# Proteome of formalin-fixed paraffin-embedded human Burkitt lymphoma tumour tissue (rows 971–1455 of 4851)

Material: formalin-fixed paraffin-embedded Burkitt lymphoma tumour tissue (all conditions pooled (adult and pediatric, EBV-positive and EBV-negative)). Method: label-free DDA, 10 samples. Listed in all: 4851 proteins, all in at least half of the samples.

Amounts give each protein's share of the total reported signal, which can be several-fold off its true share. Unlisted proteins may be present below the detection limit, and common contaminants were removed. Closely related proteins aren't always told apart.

rank	symbol	protein	abundance (%)
971	FLOT2	Flotillin-2	0.016
972	PSMC6	26S proteasome regulatory subunit 10B	0.016
973	CCDC124	Coiled-coil domain-containing protein 124	0.016
974	RAD50	DNA repair protein RAD50	0.016
975	EFHD2	EF-hand domain-containing protein D2	0.016
976	PPIL4	Peptidyl-prolyl cis-trans isomerase-like 4	0.016
977	UBE2L3	Ubiquitin-conjugating enzyme E2 L3	0.016
978	INPP5D	Phosphatidylinositol 3,4,5-trisphosphate 5-phosphatase 1	0.016
979	PAK2	Serine/threonine-protein kinase PAK 2	0.016
980	DHX30	ATP-dependent RNA helicase DHX30	0.016
981	MRPL38	Large ribosomal subunit protein mL38	0.016
982	CORO1B	Coronin-1B	0.016
983	SH3KBP1	SH3 domain-containing kinase-binding protein 1	0.016
984	ATP6V1C1	V-type proton ATPase subunit C 1	0.016
985	NDUFS1	NADH-ubiquinone oxidoreductase 75 kDa subunit, mitochondrial	0.016
986	PSMB3	Proteasome subunit beta type-3	0.016
987	PFKM	ATP-dependent 6-phosphofructokinase, muscle type	0.016
988	DHX36	ATP-dependent DNA/RNA helicase DHX36	0.016
989	DECR1	2,4-dienoyl-CoA reductase [(3E)-enoyl-CoA-producing], mitochondrial	0.016
990	UBA3	NEDD8-activating enzyme E1 catalytic subunit	0.016
991	FH	Fumarate hydratase, mitochondrial	0.016
992	MTREX	Exosome RNA helicase MTR4	0.016
993	GARS1	Glycine--tRNA ligase	0.016
994	KPNA3	Importin subunit alpha-4	0.016
995	KPNA2	Importin subunit alpha-1	0.016
996	RTF1	RNA polymerase-associated protein RTF1 homolog	0.015
997	BCAP31	B-cell receptor-associated protein 31	0.015
998	UBTF	Nucleolar transcription factor 1	0.015
999	DTYMK	Thymidylate kinase	0.015
1000	PSMC5	26S proteasome regulatory subunit 8	0.015
1001	MTA2	Metastasis-associated protein MTA2	0.015
1002	ITGB4	Integrin beta-4	0.015
1003	NSFL1C	NSFL1 cofactor p47	0.015
1004	ADSS2	Adenylosuccinate synthetase isozyme 2	0.015
1005	SEPTIN2	Septin-2	0.015
1006	SLC1A4	Neutral amino acid transporter A	0.015
1007	EIF5B	Eukaryotic translation initiation factor 5B	0.015
1008	FAM120A	Constitutive coactivator of PPAR-gamma-like protein 1	0.015
1009	MTX1	Metaxin-1	0.015
1010	NCOA5	Nuclear receptor coactivator 5	0.015
1011	SLMAP	Sarcolemmal membrane-associated protein	0.015
1012	PSMA7	Proteasome subunit alpha type-7	0.015
1013	APRT	Adenine phosphoribosyltransferase	0.015
1014	DBNL	Drebrin-like protein	0.015
1015	MAGOH	Protein mago nashi homolog	0.015
1016	ARF4	ADP-ribosylation factor 4	0.015
1017	STX4	Syntaxin-4	0.015
1018	PRMT3	Protein arginine N-methyltransferase 3	0.015
1019	SRSF11	Serine/arginine-rich splicing factor 11	0.015
1020	CDV3	Protein CDV3 homolog	0.015
1021	PFDN6	Prefoldin subunit 6	0.015
1022	PSMD13	26S proteasome non-ATPase regulatory subunit 13	0.015
1023	PARN	Poly(A)-specific ribonuclease PARN	0.015
1024	RRM1	Ribonucleoside-diphosphate reductase large subunit	0.015
1025	GMFG	Glia maturation factor gamma	0.015
1026	APOB	Apolipoprotein B-100	0.015
1027	AP2M1	AP-2 complex subunit mu	0.015
1028	SMCHD1	Structural maintenance of chromosomes flexible hinge domain-containing protein 1	0.015
1029	ZC3HAV1	Zinc finger CCCH-type antiviral protein 1	0.015
1030	TMA7	Translation machinery-associated protein 7	0.015
1031	UBR4	E3 ubiquitin-protein ligase UBR4	0.015
1032	EIF5	Eukaryotic translation initiation factor 5	0.015
1033	BPNT1	3'(2'),5'-bisphosphate nucleotidase 1	0.015
1034	ETFA	Electron transfer flavoprotein subunit alpha, mitochondrial	0.015
1035	RRS1	Ribosome biogenesis regulatory protein homolog	0.015
1036	F2	Prothrombin	0.015
1037	ASAH1	Acid ceramidase	0.015
1038	PRPF3	U4/U6 small nuclear ribonucleoprotein Prp3	0.015
1039	TUBA4A	Tubulin alpha-4A chain	0.015
1040	KHDRBS1	KH domain-containing, RNA-binding, signal transduction-associated protein 1	0.015
1041	BOP1	Ribosome biogenesis protein BOP1	0.015
1042	STOM	Stomatin	0.015
1043	ASNS	Asparagine synthetase [glutamine-hydrolyzing]	0.015
1044	URB1	Nucleolar pre-ribosomal-associated protein 1	0.015
1045	RAB1B	Ras-related protein Rab-1B	0.015
1046	TXNRD1	Thioredoxin reductase 1, cytoplasmic	0.015
1047	CKB	Creatine kinase B-type	0.015
1048	SYMPK	Symplekin	0.015
1049	TAF15	TATA-binding protein-associated factor 2N	0.015
1050	AFG3L2	Mitochondrial inner membrane m-AAA protease component AFG3L2	0.014
1051	FARSA	Phenylalanine--tRNA ligase alpha subunit	0.014
1052	PTK2B	Protein-tyrosine kinase 2-beta	0.014
1053	NAPA	Alpha-soluble NSF attachment protein	0.014
1054	PSME3	Proteasome activator complex subunit 3	0.014
1055	SNRPA	U1 small nuclear ribonucleoprotein A	0.014
1056	IPO4	Importin-4	0.014
1057	UHRF1	E3 ubiquitin-protein ligase UHRF1	0.014
1058	TJP1	Tight junction protein 1	0.014
1059	FABP4	Fatty acid-binding protein, adipocyte	0.014
1060	SERPINB9	Serpin B9	0.014
1061	RPS15	Small ribosomal subunit protein uS19	0.014
1062	DHX33	ATP-dependent RNA helicase DHX33	0.014
1063	SNU13	NHP2-like protein 1	0.014
1064	EDF1	Endothelial differentiation-related factor 1	0.014
1065	EWSR1	RNA-binding protein EWS	0.014
1066	TES	Testin	0.014
1067	RPS26	Small ribosomal subunit protein eS26	0.014
1068	RFC4	Replication factor C subunit 4	0.014
1069	LARP1	La-related protein 1	0.014
1070	AP2A2	AP-2 complex subunit alpha-2	0.014
1071	POLD1	DNA polymerase delta catalytic subunit	0.014
1072	RACGAP1	Rac GTPase-activating protein 1	0.014
1073	PCK2	Phosphoenolpyruvate carboxykinase [GTP], mitochondrial	0.014
1074	ARHGAP1	Rho GTPase-activating protein 1	0.014
1075	CHERP	Calcium homeostasis endoplasmic reticulum protein	0.014
1076	MRTO4	mRNA turnover protein 4 homolog	0.014
1077	AIP	AH receptor-interacting protein	0.014
1078	IGLL5	Immunoglobulin lambda-like polypeptide 5	0.014
1079	METAP2	Methionine aminopeptidase 2	0.014
1080	WDR12	Ribosome biogenesis protein WDR12	0.014
1081	IGF2BP3	Insulin-like growth factor 2 mRNA-binding protein 3	0.014
1082	LMAN1	Protein ERGIC-53	0.014
1083	GHITM	Growth hormone-inducible transmembrane protein	0.014
1084	ARID1B	AT-rich interactive domain-containing protein 1B	0.014
1085	STRAP	Serine-threonine kinase receptor-associated protein	0.014
1086	BZW1	eIF5-mimic protein 2	0.014
1087	PGM2	Phosphopentomutase	0.014
1088	PLEKHG1	Pleckstrin homology domain-containing family G member 1	0.014
1089	ECSIT	Evolutionarily conserved signaling intermediate in Toll pathway, mitochondrial	0.014
1090	UBE2I	SUMO-conjugating enzyme UBC9	0.014
1091	RHOT2	Mitochondrial Rho GTPase 2	0.014
1092	CAPNS1	Calpain small subunit 1	0.014
1093	SEC22B	Vesicle-trafficking protein SEC22b	0.013
1094	KIF20A	Kinesin-like protein KIF20A	0.013
1095	WAS	Actin nucleation-promoting factor WAS	0.013
1096	NDUFS3	NADH dehydrogenase [ubiquinone] iron-sulfur protein 3, mitochondrial	0.013
1097	DHX37	Probable ATP-dependent RNA helicase DHX37	0.013
1098	BLVRB	Flavin reductase (NADPH)	0.013
1099	ABCF1	ATP-binding cassette sub-family F member 1	0.013
1100	HPRT1	Hypoxanthine-guanine phosphoribosyltransferase	0.013
1101	ERP29	Endoplasmic reticulum resident protein 29	0.013
1102	RASAL3	RAS protein activator like-3	0.013
1103	DHX16	Pre-mRNA-splicing factor ATP-dependent RNA helicase DHX16	0.013
1104	RPL36A	Large ribosomal subunit protein eL42	0.013
1105	CAPZA2	F-actin-capping protein subunit alpha-2	0.013
1106	DCTPP1	dCTP pyrophosphatase 1	0.013
1107	ITGB1	Integrin beta-1	0.013
1108	KTN1	Kinectin	0.013
1109	FBLN2	Fibulin-2	0.013
1110	GLRX3	Glutaredoxin-3	0.013
1111	RFC2	Replication factor C subunit 2	0.013
1112	CRYZ	Quinone oxidoreductase	0.013
1113	MYO18A	Unconventional myosin-XVIIIa	0.013
1114	ANXA7	Annexin A7	0.013
1115	BTK	Tyrosine-protein kinase BTK	0.013
1116	IL16	Pro-interleukin-16	0.013
1117	CHD3	Chromodomain-helicase-DNA-binding protein 3	0.013
1118	PDAP1	28 kDa heat- and acid-stable phosphoprotein	0.013
1119	EIF3J	Eukaryotic translation initiation factor 3 subunit J	0.013
1120	NUP153	Nuclear pore complex protein Nup153	0.013
1121	COX6C	Cytochrome c oxidase subunit 6C	0.013
1122	PITPNB	Phosphatidylinositol transfer protein beta isoform	0.013
1123	CLUH	Clustered mitochondria protein homolog	0.013
1124	YLPM1	YLP motif-containing protein 1	0.013
1125	BRIX1	Ribosome biogenesis protein BRX1 homolog	0.013
1126	ARL6IP5	PRA1 family protein 3	0.013
1127	SOD1	Superoxide dismutase [Cu-Zn]	0.013
1128	BYSL	Bystin	0.013
1129	CTBP1	C-terminal-binding protein 1	0.013
1130	NUP214	Nuclear pore complex protein Nup214	0.013
1131	LRRC47	Leucine-rich repeat-containing protein 47	0.013
1132	PTPN1	Tyrosine-protein phosphatase non-receptor type 1	0.013
1133	PGLS	6-phosphogluconolactonase	0.013
1134	VPS4B	Vacuolar protein sorting-associated protein 4B	0.013
1135	POLR2B	DNA-directed RNA polymerase II subunit RPB2	0.013
1136	SAMM50	Sorting and assembly machinery component 50 homolog	0.013
1137	LAMP2	Lysosome-associated membrane glycoprotein 2	0.013
1138	RAB14	Ras-related protein Rab-14	0.013
1139	ACTL6A	Actin-like protein 6A	0.013
1140	MS4A1	B-lymphocyte antigen CD20	0.013
1141	REL	Proto-oncogene c-Rel	0.013
1142	GPD1L	Glycerol-3-phosphate dehydrogenase 1-like protein	0.013
1143	PIP4K2A	Phosphatidylinositol 5-phosphate 4-kinase type-2 alpha	0.013
1144	RBM12	RNA-binding protein 12	0.013
1145	ILK	Scaffold protein ILK	0.013
1146	DDX42	ATP-dependent RNA helicase DDX42	0.013
1147	PLOD3	Multifunctional procollagen lysine hydroxylase and glycosyltransferase LH3	0.013
1148	UBE2K	Ubiquitin-conjugating enzyme E2 K	0.013
1149	WIPF1	WAS/WASL-interacting protein family member 1	0.013
1150	ADSL	Adenylosuccinate lyase	0.013
1151	SNX6	Sorting nexin-6	0.013
1152	RAB5B	Ras-related protein Rab-5B	0.013
1153	CYCS	Cytochrome c	0.013
1154	CARHSP1	Calcium-regulated heat-stable protein 1	0.013
1155	SUGP2	SURP and G-patch domain-containing protein 2	0.013
1156	PAPSS1	Bifunctional 3'-phosphoadenosine 5'-phosphosulfate synthase 1	0.013
1157	COX5A	Cytochrome c oxidase subunit 5A, mitochondrial	0.013
1158	SNRNP40	U5 small nuclear ribonucleoprotein 40 kDa protein	0.012
1159	BACH2	Transcription regulator protein BACH2	0.012
1160	LAMA5	Laminin subunit alpha-5	0.012
1161	SDHB	Succinate dehydrogenase [ubiquinone] iron-sulfur subunit, mitochondrial	0.012
1162	DBI	Acyl-CoA-binding protein	0.012
1163	VPS13C	Intermembrane lipid transfer protein VPS13C	0.012
1164	RCSD1	CapZ-interacting protein	0.012
1165	APBB1IP	Amyloid beta A4 precursor protein-binding family B member 1-interacting protein	0.012
1166	RAB9A	Ras-related protein Rab-9A	0.012
1167	MRPL37	Large ribosomal subunit protein mL37	0.012
1168	RBM25	RNA-binding protein 25	0.012
1169	GSR	Glutathione reductase, mitochondrial	0.012
1170	FMNL1	Formin-like protein 1	0.012
1171	JCHAIN	Immunoglobulin J chain	0.012
1172	OGN	Mimecan	0.012
1173	SYPL1	Synaptophysin-like protein 1	0.012
1174	PPM1G	Protein phosphatase 1G	0.012
1175	HLA-DPA1	HLA class II histocompatibility antigen, DP alpha 1 chain	0.012
1176	MTDH	Protein LYRIC	0.012
1177	STXBP6	Syntaxin-binding protein 6	0.012
1178	DENR	Density-regulated protein	0.012
1179	ARGLU1	Arginine and glutamate-rich protein 1	0.012
1180	FTH1	Ferritin heavy chain	0.012
1181	DDX50	ATP-dependent RNA helicase DDX50	0.012
1182	EIF3K	Eukaryotic translation initiation factor 3 subunit K	0.012
1183	RBM8A	RNA-binding protein 8A	0.012
1184	TERF2IP	Telomeric repeat-binding factor 2-interacting protein 1	0.012
1185	SEC23A	Protein transport protein Sec23A	0.012
1186	LARP7	La-related protein 7	0.012
1187	PAFAH1B3	Platelet-activating factor acetylhydrolase IB subunit alpha1	0.012
1188	PRPF40A	Pre-mRNA-processing factor 40 homolog A	0.012
1189	CPSF7	Cleavage and polyadenylation specificity factor subunit 7	0.012
1190	RO60	RNA-binding protein RO60	0.012
1191	XPO7	Exportin-7	0.012
1192	AKR7A2	Aflatoxin B1 aldehyde reductase member 2	0.012
1193	UTP14A	U3 small nucleolar RNA-associated protein 14 homolog A	0.012
1194	PROS1	Vitamin K-dependent protein S	0.012
1195	PSIP1	PC4 and SFRS1-interacting protein	0.012
1196	CYBB	NADPH oxidase 2	0.012
1197	SCO1	Protein SCO1 homolog, mitochondrial	0.012
1198	PPP1R18	Phostensin	0.012
1199	PLIN3	Perilipin-3	0.012
1200	PPIH	Peptidyl-prolyl cis-trans isomerase H	0.012
1201	TBL3	Transducin beta-like protein 3	0.012
1202	CTSS	Cathepsin S	0.012
1203	IGSF8	Immunoglobulin superfamily member 8	0.012
1204	COX6B1	Cytochrome c oxidase subunit 6B1	0.012
1205	GLOD4	Glyoxalase domain-containing protein 4	0.012
1206	HLTF	Helicase-like transcription factor	0.012
1207	MYO1F	Unconventional myosin-If	0.012
1208	MTHFD1L	Monofunctional C1-tetrahydrofolate synthase, mitochondrial	0.012
1209	HEATR1	HEAT repeat-containing protein 1	0.012
1210	CALU	Calumenin	0.012
1211	TAPBP	Tapasin	0.012
1212	ABCF2	ATP-binding cassette sub-family F member 2	0.012
1213	LIG1	DNA ligase 1	0.012
1214	NUP98	Nuclear pore complex protein Nup98-Nup96	0.012
1215	PPP2CB	Serine/threonine-protein phosphatase 2A catalytic subunit beta isoform	0.012
1216	FLOT1	Flotillin-1	0.012
1217	LAMB1	Laminin subunit beta-1	0.012
1218	IKZF3	Zinc finger protein Aiolos	0.012
1219	ACSL1	Long-chain-fatty-acid--CoA ligase 1	0.012
1220	GFM1	Elongation factor G, mitochondrial	0.012
1221	KRT18	Keratin, type I cytoskeletal 18	0.012
1222	LETM1	Mitochondrial proton/calcium exchanger protein	0.012
1223	FAM107B	Protein FAM107B	0.012
1224	SUCLG1	Succinate--CoA ligase [ADP/GDP-forming] subunit alpha, mitochondrial	0.012
1225	RNPEP	Aminopeptidase B	0.012
1226	NUP85	Nuclear pore complex protein Nup85	0.012
1227	DDX19A	ATP-dependent RNA helicase DDX19A	0.012
1228	EIF3G	Eukaryotic translation initiation factor 3 subunit G	0.012
1229	TAP2	Antigen peptide transporter 2	0.012
1230	SF3B6	Splicing factor 3B subunit 6	0.012
1231	FAF2	FAS-associated factor 2	0.012
1232	GOT1	Aspartate aminotransferase, cytoplasmic	0.012
1233	GLS	Glutaminase kidney isoform, mitochondrial	0.012
1234	CLASP1	CLIP-associating protein 1	0.012
1235	KIF11	Kinesin-like protein KIF11	0.012
1236	IDH1	Isocitrate dehydrogenase [NADP] cytoplasmic	0.012
1237	LYPLA1	Acyl-protein thioesterase 1	0.012
1238	POLDIP2	Polymerase delta-interacting protein 2	0.012
1239	PLEKHO2	Pleckstrin homology domain-containing family O member 2	0.012
1240	SYNE1	Nesprin-1	0.011
1241	CSNK2A1	Casein kinase II subunit alpha	0.011
1242	PSMC4	26S proteasome regulatory subunit 6B	0.011
1243	PDHB	Pyruvate dehydrogenase E1 component subunit beta, mitochondrial	0.011
1244	SERPING1	Plasma protease C1 inhibitor	0.011
1245	DOK3	Docking protein 3	0.011
1246	TBK1	Serine/threonine-protein kinase TBK1	0.011
1247	RRP1B	Ribosomal RNA processing protein 1 homolog B	0.011
1248	NUCB1	Nucleobindin-1	0.011
1249	STX7	Syntaxin-7	0.011
1250	SART1	U4/U6.U5 tri-snRNP-associated protein 1	0.011
1251	NPC2	NPC intracellular cholesterol transporter 2	0.011
1252	RAD21	Double-strand-break repair protein rad21 homolog	0.011
1253	UCHL1	Ubiquitin carboxyl-terminal hydrolase isozyme L1	0.011
1254	PDXK	Pyridoxal kinase	0.011
1255	ACSF3	Malonate--CoA ligase ACSF3, mitochondrial	0.011
1256	HINT1	Adenosine 5'-monophosphoramidase HINT1	0.011
1257	RBBP7	Histone-binding protein RBBP7	0.011
1258	DNAJC11	DnaJ homolog subfamily C member 11	0.011
1259	MRE11	Double-strand break repair protein MRE11	0.011
1260	CAMK2D	Calcium/calmodulin-dependent protein kinase type II subunit delta	0.011
1261	ATP6V1E1	V-type proton ATPase subunit E 1	0.011
1262	BLVRA	Biliverdin reductase A	0.011
1263	ETHE1	Persulfide dioxygenase ETHE1, mitochondrial	0.011
1264	ARHGEF18	Rho guanine nucleotide exchange factor 18	0.011
1265	ATXN2L	Ataxin-2-like protein	0.011
1266	LNPEP	Leucyl-cystinyl aminopeptidase	0.011
1267	SEC13	Protein SEC13 homolog	0.011
1268	MBNL1	Muscleblind-like protein 1	0.011
1269	CPSF1	Cleavage and polyadenylation specificity factor subunit 1	0.011
1270	DDX27	Probable ATP-dependent RNA helicase DDX27	0.011
1271	APOA2	Apolipoprotein A-II	0.011
1272	AP1G1	AP-1 complex subunit gamma-1	0.011
1273	TRIM25	E3 ubiquitin/ISG15 ligase TRIM25	0.011
1274	PABPC4	Polyadenylate-binding protein 4	0.011
1275	EHD2	EH domain-containing protein 2	0.011
1276	TST	Thiosulfate sulfurtransferase	0.011
1277	UBE2M	NEDD8-conjugating enzyme Ubc12	0.011
1278	KIF2A	Kinesin-like protein KIF2A	0.011
1279	EPB41L2	Band 4.1-like protein 2	0.011
1280	AIMP2	Aminoacyl tRNA synthase complex-interacting multifunctional protein 2	0.011
1281	EIF2A	Eukaryotic translation initiation factor 2A	0.011
1282	MAP2K1	Dual specificity mitogen-activated protein kinase kinase 1	0.011
1283	FUBP3	Far upstream element-binding protein 3	0.011
1284	JPT1	Jupiter microtubule associated homolog 1	0.011
1285	SNAP23	Synaptosomal-associated protein 23	0.011
1286	PSMB6	Proteasome subunit beta type-6	0.011
1287	ATP5ME	ATP synthase F(0) complex subunit e, mitochondrial	0.011
1288	PALM2AKAP2	PALM2-AKAP2 fusion protein	0.011
1289	ABI3	ABI gene family member 3	0.011
1290	RTRAF	RNA transcription, translation and transport factor protein	0.011
1291	THOC2	THO complex subunit 2	0.011
1292	APEH	Acylamino-acid-releasing enzyme	0.011
1293	ERAP1	Endoplasmic reticulum aminopeptidase 1	0.011
1294	RBM17	Splicing factor 45	0.011
1295	PRPS1	Ribose-phosphate pyrophosphokinase 1	0.011
1296	OTUB1	Ubiquitin thioesterase OTUB1	0.011
1297	BRD2	Bromodomain-containing protein 2	0.011
1298	LRP1	Prolow-density lipoprotein receptor-related protein 1	0.011
1299	PSMA2	Proteasome subunit alpha type-2	0.011
1300	DNAJA1	DnaJ homolog subfamily A member 1	0.011
1301	GLB1	Beta-galactosidase	0.011
1302	HBG1	Hemoglobin subunit gamma-1	0.01
1303	IRF8	Interferon regulatory factor 8	0.01
1304	FTL	Ferritin light chain	0.01
1305	SH3BGRL3	SH3 domain-binding glutamic acid-rich-like protein 3	0.01
1306	PNPT1	Polyribonucleotide nucleotidyltransferase 1, mitochondrial	0.01
1307	SPATS2L	SPATS2-like protein	0.01
1308	COPS3	COP9 signalosome complex subunit 3	0.01
1309	ICAM3	Intercellular adhesion molecule 3	0.01
1310	SRP68	Signal recognition particle subunit SRP68	0.01
1311	SYNGR2	Synaptogyrin-2	0.01
1312	PSMD12	26S proteasome non-ATPase regulatory subunit 12	0.01
1313	ARID1A	AT-rich interactive domain-containing protein 1A	0.01
1314	XRN2	5'-3' exoribonuclease 2	0.01
1315	CYP1B1	Cytochrome P450 1B1	0.01
1316	UFL1	E3 UFM1-protein ligase 1	0.01
1317	ALDH5A1	Succinate-semialdehyde dehydrogenase, mitochondrial	0.01
1318	LUC7L	Putative RNA-binding protein Luc7-like 1	0.01
1319	TARDBP	TAR DNA-binding protein 43	0.01
1320	NIFK	MKI67 FHA domain-interacting nucleolar phosphoprotein	0.01
1321	TMED10	Transmembrane emp24 domain-containing protein 10	0.01
1322	CPSF3	Cleavage and polyadenylation specificity factor subunit 3	0.01
1323	PSMB4	Proteasome subunit beta type-4	0.01
1324	RFC1	Replication factor C subunit 1	0.01
1325	ISG20	Interferon-stimulated gene 20 kDa protein	0.01
1326	SAP18	Histone deacetylase complex subunit SAP18	0.01
1327	SLC27A3	Long-chain fatty acid transport protein 3	0.01
1328	VAMP8	Vesicle-associated membrane protein 8	0.01
1329	ABRAXAS2	BRISC complex subunit Abraxas 2	0.01
1330	OAS2	2'-5'-oligoadenylate synthase 2	0.01
1331	EIF3M	Eukaryotic translation initiation factor 3 subunit M	0.01
1332	RPS23	Small ribosomal subunit protein uS12	0.01
1333	DDX24	ATP-dependent RNA helicase DDX24	0.01
1334	GAR1	H/ACA ribonucleoprotein complex subunit 1	0.01
1335	GRHPR	Glyoxylate reductase/hydroxypyruvate reductase	0.01
1336	ESYT1	Extended synaptotagmin-1	0.01
1337	TRA2B	Transformer-2 protein homolog beta	0.01
1338	GNPDA1	Glucosamine-6-phosphate deaminase 1	0.01
1339	STAU1	Double-stranded RNA-binding protein Staufen homolog 1	0.01
1340	MAD1L1	Mitotic spindle assembly checkpoint protein MAD1	0.01
1341	PDS5B	Sister chromatid cohesion protein PDS5 homolog B	0.01
1342	MAOA	Amine oxidase [flavin-containing] A	0.01
1343	EIF4E	Eukaryotic translation initiation factor 4E	0.01
1344	FAM114A2	Protein FAM114A2	0.01
1345	ADAM17	Disintegrin and metalloproteinase domain-containing protein 17	0.01
1346	VPS33B	Vacuolar protein sorting-associated protein 33B	0.01
1347	UBE2D2	Ubiquitin-conjugating enzyme E2 D2	0.01
1348	CLTB	Clathrin light chain B	0.01
1349	ALDH1A1	Aldehyde dehydrogenase 1A1	0.01
1350	CD37	Leukocyte antigen CD37	0.01
1351	AIMP1	Aminoacyl tRNA synthase complex-interacting multifunctional protein 1	0.01
1352	UBQLN1	Ubiquilin-1	0.0099
1353	COL15A1	Collagen alpha-1(XV) chain	0.0099
1354	AGR2	Anterior gradient protein 2 homolog	0.0099
1355	UBR5	E3 ubiquitin-protein ligase UBR5	0.0099
1356	RRM2	Ribonucleoside-diphosphate reductase subunit M2	0.0099
1357	TAP1	Antigen peptide transporter 1	0.0099
1358	SAFB	Scaffold attachment factor B1	0.0099
1359	ANKZF1	tRNA endonuclease ANKZF1	0.0099
1360	BCLAF1	Bcl-2-associated transcription factor 1	0.0099
1361	CILP	Cartilage intermediate layer protein 1	0.0099
1362	COPS4	COP9 signalosome complex subunit 4	0.0099
1363	AARSD1	Alanyl-tRNA editing protein Aarsd1	0.0098
1364	FIP1L1	Pre-mRNA 3'-end-processing factor FIP1	0.0098
1365	AK3	GTP:AMP phosphotransferase AK3, mitochondrial	0.0098
1366	USP9X	Ubiquitin carboxyl-terminal hydrolase 9X	0.0098
1367	RFC5	Replication factor C subunit 5	0.0098
1368	SUZ12	Polycomb protein SUZ12	0.0098
1369	IGF2BP1	Insulin-like growth factor 2 mRNA-binding protein 1	0.0098
1370	CUL1	Cullin-1	0.0098
1371	PMPCB	Mitochondrial-processing peptidase subunit beta	0.0097
1372	DRG1	Developmentally-regulated GTP-binding protein 1	0.0097
1373	PRKAR2B	cAMP-dependent protein kinase type II-beta regulatory subunit	0.0097
1374	ACTR1A	Alpha-centractin	0.0097
1375	SEC24C	Protein transport protein Sec24C	0.0097
1376	KCTD12	BTB/POZ domain-containing protein KCTD12	0.0097
1377	PTGES2	Prostaglandin E synthase 2	0.0097
1378	APOA4	Apolipoprotein A-IV	0.0096
1379	TUBG1	Tubulin gamma-1 chain	0.0096
1380	SH3GLB1	Endophilin-B1	0.0096
1381	SF1	Splicing factor 1	0.0096
1382	LSM3	U6 snRNA-associated Sm-like protein LSm3	0.0096
1383	GET3	ATPase GET3	0.0096
1384	SUPT5H	Transcription elongation factor SPT5	0.0096
1385	ATP5MF	ATP synthase F(0) complex subunit f, mitochondrial	0.0096
1386	AQR	RNA helicase aquarius	0.0095
1387	ERO1A	ERO1-like protein alpha	0.0095
1388	SNX3	Sorting nexin-3	0.0095
1389	RFTN1	Raftlin	0.0095
1390	SAP30BP	SAP30-binding protein	0.0095
1391	HSPA14	Heat shock 70 kDa protein 14	0.0095
1392	RUFY1	RUN and FYVE domain-containing protein 1	0.0095
1393	FAF1	FAS-associated factor 1	0.0095
1394	RAVER1	Ribonucleoprotein PTB-binding 1	0.0095
1395	NCKAP1L	Nck-associated protein 1-like	0.0095
1396	DNAJC9	DnaJ homolog subfamily C member 9	0.0094
1397	NAXD	ATP-dependent (S)-NAD(P)H-hydrate dehydratase	0.0094
1398	RBM28	RNA-binding protein 28	0.0094
1399	DCTN2	Dynactin subunit 2	0.0094
1400	ARHGAP4	Rho GTPase-activating protein 4	0.0094
1401	DDT	D-dopachrome decarboxylase	0.0093
1402	CHMP4B	Charged multivesicular body protein 4b	0.0093
1403	RNMT	mRNA cap guanine-N(7) methyltransferase	0.0093
1404	ARL8A	ADP-ribosylation factor-like protein 8A	0.0093
1405	SRSF5	Serine/arginine-rich splicing factor 5	0.0093
1406	ENO2	Gamma-enolase	0.0093
1407	PDCD5	Programmed cell death protein 5	0.0093
1408	DNTTIP2	Deoxynucleotidyltransferase terminal-interacting protein 2	0.0093
1409	SCP2	Sterol carrier protein 2	0.0093
1410	ALDH16A1	Aldehyde dehydrogenase family 16 member A1	0.0093
1411	CDC73	Parafibromin	0.0092
1412	PXDN	Peroxidasin homolog	0.0092
1413	BIRC6	Dual E2 ubiquitin-conjugating enzyme/E3 ubiquitin-protein ligase BIRC6	0.0092
1414	ZRANB2	Zinc finger Ran-binding domain-containing protein 2	0.0092
1415	BAZ1B	Tyrosine-protein kinase BAZ1B	0.0092
1416	MDN1	Midasin	0.0092
1417	CUL3	Cullin-3	0.0092
1418	WDR36	WD repeat-containing protein 36	0.0092
1419	IGKV3D-20	Immunoglobulin kappa variable 3D-20	0.0092
1420	RBM10	RNA-binding protein 10	0.0092
1421	KNG1	Kininogen-1	0.0092
1422	NDUFA4	Cytochrome c oxidase subunit NDUFA4	0.0092
1423	SURF6	Surfeit locus protein 6	0.0092
1424	DYNC1LI1	Cytoplasmic dynein 1 light intermediate chain 1	0.0091
1425	AP2B1	AP-2 complex subunit beta	0.0091
1426	PCMT1	Protein-L-isoaspartate(D-aspartate) O-methyltransferase	0.0091
1427	VBP1	Prefoldin subunit 3	0.0091
1428	STT3A	Dolichyl-diphosphooligosaccharide--protein glycosyltransferase subunit STT3A	0.0091
1429	NAA10	N-alpha-acetyltransferase 10	0.0091
1430	AKAP17A	A-kinase anchor protein 17A	0.0091
1431	AP3B1	AP-3 complex subunit beta-1	0.0091
1432	NDUFS7	NADH dehydrogenase [ubiquinone] iron-sulfur protein 7, mitochondrial	0.0091
1433	AP3D1	AP-3 complex subunit delta-1	0.0091
1434	DNMBP	Dynamin-binding protein	0.0091
1435	CUL4B	Cullin-4B	0.0091
1436	CTSC	Dipeptidyl peptidase 1	0.0091
1437	FCRLA	Fc receptor-like A	0.0091
1438	PSMD7	26S proteasome non-ATPase regulatory subunit 7	0.009
1439	SLC25A24	Mitochondrial adenyl nucleotide antiporter SLC25A24	0.009
1440	KIF2C	Kinesin-like protein KIF2C	0.009
1441	ARHGAP17	Rho GTPase-activating protein 17	0.009
1442	ATP5PB	ATP synthase peripheral stalk subunit b, mitochondrial	0.009
1443	DAZAP1	DAZ-associated protein 1	0.009
1444	BAG6	Large proline-rich protein BAG6	0.009
1445	USO1	General vesicular transport factor p115	0.009
1446	ITGAX	Integrin alpha-X	0.009
1447	PRKACA	cAMP-dependent protein kinase catalytic subunit alpha	0.009
1448	ADNP	Activity-dependent neuroprotector homeobox protein	0.009
1449	PTMA	Prothymosin alpha	0.0089
1450	SPTB	Spectrin beta chain, erythrocytic	0.0089
1451	OXSR1	Serine/threonine-protein kinase OSR1	0.0089
1452	SAE1	SUMO-activating enzyme subunit 1	0.0089
1453	GPD2	Glycerol-3-phosphate dehydrogenase, mitochondrial	0.0089
1454	PBRM1	Protein polybromo-1	0.0089
1455	GGA2	ADP-ribosylation factor-binding protein GGA2	0.0089